Homo sapiens CD5 antigen-like (CD5L) [O43866]

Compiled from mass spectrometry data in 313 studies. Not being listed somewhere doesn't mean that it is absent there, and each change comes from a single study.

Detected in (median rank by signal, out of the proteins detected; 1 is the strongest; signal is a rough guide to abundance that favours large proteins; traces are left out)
carotid atherosclerotic plaque; #110 of 4400 (1 study)
drain fluid; #91 of 1500 (1 study)
surgical drain fluid; #120 of 1700 (1 study)
blood serum; #83 of 330 (30 studies, middle half 66 to 96)
blood plasma; #86 of 320 (74 studies, middle half 74 to 100)
blood plasma (Homo sapiens with Severe acute respiratory syndrome coronavirus 2); #84 of 290 (1 study)
femoral artery; #300 of 3600 (1 study)
synovial fluid; #92 of 330 (2 studies, 79 to 100)
thrombus; #270 of 2300 (1 study)
aortic valve; #350 of 3800 (1 study)
gingival crevicular fluid; #180 of 880 (1 study)
follicular fluid; #190 of 980 (1 study)
platelet-rich fibrin; #85 of 180 (1 study)
outer annulus fibrosus; #270 of 1500 (1 study)
intervertebral disc; #270 of 1400 (1 study)
lymph node perfusate; #300 of 1500 (1 study)
wound fluid; #210 of 750 (1 study)
seroma fluid; #130 of 210 (1 study)
urine; #350 of 1300 (8 studies, middle half 260 to 460)
sonicate fluid; #430 of 1900 (2 studies, 190 to 660)
skull; #660 of 4200 (2 studies, 270 to 1000)
carotid artery; #510 of 2200 (1 study)
infected red blood cells (Plasmodium falciparum with Homo sapiens); #490 of 1900 (1 study)
nucleus pulposus; #330 of 830 (1 study)
kidney perfusate; #210 of 310 (1 study)
intervertebral disc (Homo sapiens with Mycobacterium tuberculosis); #450 of 1400 (1 study)
nasal secretions; #460 of 1400 (1 study)
cerebrospinal fluid; #400 of 1000 (11 studies, middle half 330 to 610)
ECRF24 cells; #730 of 3300 (1 study)
uterine fluid; #640 of 2400 (1 study)
meninges; #800 of 3100 (1 study)
breast; #950 of 4200 (4 studies, 870 to 2000)
pelvis; #1100 of 5400 (1 study)
mitral valve; #410 of 780 (1 study)
saliva; #420 of 780 (4 studies, 110 to 440)
bronchoalveolar lavage fluid; #640 of 1800 (3 studies, 480 to 940)
skull bone marrow; #990 of 4300 (1 study)
subcutaneous adipose tissue; #1000 of 4800 (2 studies, 860 to 1200)
dermis; #460 of 810 (1 study)
thoracic aorta; #1400 of 6800 (1 study)
mammary gland; #530 of 950 (1 study)
aqueous humor; #580 of 1100 (3 studies, 380 to 770)
ocular surface; #700 of 1600 (1 study)
colon submucosa/wall; #970 of 3000 (1 study)
lung; #1100 of 3400 (7 studies, 750 to 2200)
vertebra; #1400 of 5700 (1 study)
synovial membrane; #1600 of 7000 (1 study)
pancreatic tumor; #1700 of 7600 (3 studies, 1400 to 3600)
feces (microbial community with Homo sapiens); #790 of 1600 (1 study)
blood; #950 of 2200 (2 studies, 650 to 1300)
tear fluid; #1200 of 3100 (4 studies, 710 to 1600)
kidney; #1500 of 4500 (3 studies, 1400 to 4200)
dermal interstitial fluid; #810 of 1300 (1 study)
trigeminal ganglion; #1100 of 2300 (1 study)
embryo; #830 of 1200 (1 study)
colon; #1600 of 4400 (5 studies, 210 to 2000)
vertebra bone marrow; #1900 of 5400 (1 study)
pancreatic stroma; #1900 of 5300 (1 study)
prostate; #1300 of 2500 (1 study)
skin; #1600 of 3600 (8 studies, middle half 1100 to 1900)
melanoma; #2100 of 6100 (2 studies, 1000 to 3200)
urinary bladder; #1900 of 4600 (1 study)
liver metastasis; #2400 of 7000 (1 study)
pleura; #2100 of 5500 (1 study)
kidney tubulointerstitium; #2400 of 6800 (1 study)
thyroid; #1300 of 1900 (1 study)
craniopharyngioma; #2200 of 5300 (1 study)
medulloblastoma; #2800 of 8200 (1 study)
medulloblastoma tumor; #2900 of 8300 (1 study)
right atrial appendage; #2000 of 3900 (1 study)
lung tumor; #2700 of 6600 (3 studies, 1500 to 3500)
sputum; #1700 of 2600 (1 study)
tonsil; #2400 of 5000 (1 study)
liver; #2400 of 5000 (10 studies, middle half 2300 to 2600)
colorectal tumor; #3400 of 10000 (1 study)
ovarian tumor; #2900 of 7300 (3 studies, 2500 to 4300)
pelvis bone marrow; #2600 of 5500 (1 study)
pancreatic neuroendocrine neoplasm; #3000 of 7000 (1 study)
oral squamous cell carcinoma; #2500 of 4600 (1 study)
left atrium; #2800 of 5300 (1 study)
colon mucosa; #2600 of 4600 (2 studies)
myocardium; #3000 of 6000 (1 study)
ovarian carcinoma; #2600 of 4400 (1 study)
metastatic pancreatic ductal adenocarcinoma tumor; #3300 of 7000 (1 study)
tumor; #3200 of 6200 (1 study)
cerebral cortex; #3000 of 5600 (1 study)
anterior lens capsule; #3100 of 5500 (1 study)
naive T cells; #3200 of 5400 (1 study)
kidney tubules; #3200 of 5000 (1 study)
right atrium; #3300 of 5200 (2 studies, 3100 to 3500)
exocrine pancreas parenchyma; #3600 of 5900 (1 study)
high-grade glioma; #3100 of 4600 (1 study)
head and neck squamous cell carcinoma tumor; #4900 of 9200 (1 study)

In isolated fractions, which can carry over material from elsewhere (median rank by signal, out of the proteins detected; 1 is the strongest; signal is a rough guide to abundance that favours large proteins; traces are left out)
bone marrow, extracellular vesicles; #12 of 950 (1 study)
blood plasma, extracellular vesicles; #34 of 690 (18 studies, middle half 18 to 55)
blood serum, pH 7 detergent phase fraction; #20 of 170 (1 study)
blood plasma, extracellular vesicles (Homo sapiens with Leishmania infantum); #32 of 300 (1 study)
blood serum, extracellular vesicles; #48 of 580 (2 studies, 20 to 75)
blood plasma, extracellular vesicles (Homo sapiens with Mycobacterium tuberculosis); #31 of 140 (1 study)
blood serum, pH 3 detergent phase fraction; #31 of 140 (1 study)
blood serum, pH 11 detergent phase fraction; #39 of 160 (1 study)
breast adipose tissue, extracellular vesicles; #180 of 2300 (1 study)
blood serum, extracellular vesicles (Homo sapiens with Mycobacterium tuberculosis); #77 of 390 (1 study)
cerebrospinal fluid, extracellular vesicles; #150 of 1300 (1 study)
blood plasma, depleted of abundant proteins; #120 of 760 (21 studies, middle half 84 to 150)
blood serum, depleted of abundant proteins; #120 of 740 (9 studies, middle half 98 to 140)
leukocyte- and platelet-rich fibrin, culture medium; #140 of 900 (1 study)
platelets, secretome; #210 of 1900 (1 study)
saliva, extracellular vesicles; #190 of 900 (2 studies, 93 to 300)
kidney machine perfusate, depleted of abundant proteins; #160 of 600 (1 study)
blood, depleted of abundant proteins; #180 of 710 (1 study)
ascites, extracellular vesicles; #320 of 1600 (2 studies, 150 to 490)
adipocytes, extracellular vesicles; #240 of 920 (1 study)
bronchoalveolar lavage fluid, depleted of abundant proteins; #410 of 1700 (1 study)
aorta, heparin cation exchange peak; #490 of 1900 (1 study)
urine, extracellular vesicles; #490 of 1700 (2 studies, 230 to 750)
mesenchymal stromal cells, extracellular vesicles; #550 of 2200 (1 study)

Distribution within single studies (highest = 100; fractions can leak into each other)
fractions of blood serum: IgA1 immune complex fraction 100, polymeric IgA1 fraction 5
fractions of blood plasma: extracellular vesicles 100, whole 45, depleted of abundant proteins 33

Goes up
term vs second trimester gestation [extracellular vesicles isolated from human amniotic fluid]: 8.4x (n=6)
complicated lesion vs healthy artery [human carotid artery tissue]: quantified only in Complicated lesion (n=5)
subarachnoid hemorrhage vs control [cerebrospinal fluid from human patients]: 3x (n=4)
inflamed Crohn's disease vs non-IBD control [colon mucosa from surgical resections of humans]: 3.2x (n=8)
aortic valve stenosis vs mitral valve regurgitation [left ventricular myocardial tissue of human adults]: 1.9x (n=17)
differentiation time point 10 vs time point 1 [human iPSC-derived patterned motor neurons]: 9.1x (n=2)
7 days after wounding vs 1 day after wounding [full-thickness skin biopsies from leg wounds of healthy older adults]: 1.5x (n=14)
recipients 4 weeks after transplantation vs donors before transplantation [urine of people in living kidney transplantation]: 3.5x (n=23)
reconditioning with whole blood vs decellularized [tissue-engineered human veins]: 4.3x (n=15)

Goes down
acute-phase COVID-19 vs recovery phase [blood plasma proteins enriched on silica beads from COVID-19 patients]: 1.8x (n=16)
MIS-C acute stage vs febrile viral infection [blood plasma of children]: 1.5x (n=16)
post-hepatectomy liver failure vs no liver failure, 5 days after surgery [extracellular vesicles pelleted from blood plasma of hepatocellular carcinoma patients undergoing partial hepatectomy]: 4.5x (n=3)
7 days storage vs immediate processing, citrate tube [large extracellular vesicles isolated from blood plasma of healthy adults]: 11x (n=3)
third trimester vs first trimester, unassisted conception [blood plasma of women with a live birth after infertility]: 1.9x (n=4)
severe vs mild COVID-19 [extracellular vesicles isolated from human blood plasma]: 3.1x (n=8)
multiple myeloma vs healthy control [human blood serum]: 2.2x (n=5)
triple-negative breast tumor vs matched adjacent non-tumor tissue [surgically resected breast tissue from patients with triple-negative breast cancer]: 5x (n=9)
development group (neonates and infants) vs children and adults [brain microvessels isolated from post-mortem human cortex]: 6.1x (n=10)
colon tumour vs non-tumour mucosa [extracellular vesicles isolated from the interstitium of human colon tissue]: 2.9x (n=10)
colorectal adenocarcinoma vs matched benign colonic mucosa [colorectal adenocarcinoma tissue of colorectal cancer patients vs colonic mucosa of colorectal cancer patients]: 1.6x (n=15)
hepatocellular carcinoma tumor vs adjacent non-tumor tissue [liver tissue from patients with hepatocellular carcinoma]: 2.9x (n=124)
lung adenocarcinoma vs matched adjacent normal lung [surgically resected lung tissue from lung adenocarcinoma patients]: 2.3x (n=22)
lung tumor vs normal tumor-adjacent tissue [lung tissue of non-small cell lung cancer patients]: 2.8x (n=25)
abrocitinib 4 weeks vs before treatment, lesional skin [skin tape strips from adults with moderate-to-severe atopic dermatitis, abrocitinib arm]: 2.3x (n=11)

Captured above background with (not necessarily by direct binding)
guanidine-extracted ECM-enriched fraction vs tissue lysis buffer soluble fraction [engineered vascular tissues (fibrin-based 3D hydrogels) from primary human aortic smooth muscle cells, deglycosylated]: 5.2x (n=7)

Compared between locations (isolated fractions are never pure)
extracellular vesicles vs neat plasma [Homo sapiens blood plasma]: 8.1x higher (n=2, technical repeats)
IgA1 immune complex fraction vs monomeric IgA1 fraction [Homo sapiens blood serum]: quantified only in IgA1 immune complexes (n=11)
extracellular vesicles vs input CSF [Homo sapiens cerebrospinal fluid]: 37x higher (n=2, technical repeats)
cerebrospinal fluid vs blood plasma, medulloblastoma patients [Homo sapiens extracellular vesicles]: 5.5x lower (n=3)
red blood cells vs dermal interstitial fluid [Homo sapiens]: 670x lower (n=5)